Acetolactate synthase 3 regulatory subunit (ilvH) in Rhizobium favelukesii

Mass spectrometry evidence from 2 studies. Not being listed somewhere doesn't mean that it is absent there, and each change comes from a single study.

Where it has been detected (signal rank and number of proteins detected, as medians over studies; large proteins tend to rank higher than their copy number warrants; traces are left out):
- cultured cells  no. 1300 of 3300 (1 study)

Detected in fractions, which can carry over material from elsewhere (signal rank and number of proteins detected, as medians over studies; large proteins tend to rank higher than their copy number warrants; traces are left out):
- cultured cells, membranes  no. 410 of 2800 (1 study)
- cultured cells, cytosol  no. 360 of 1800 (1 study)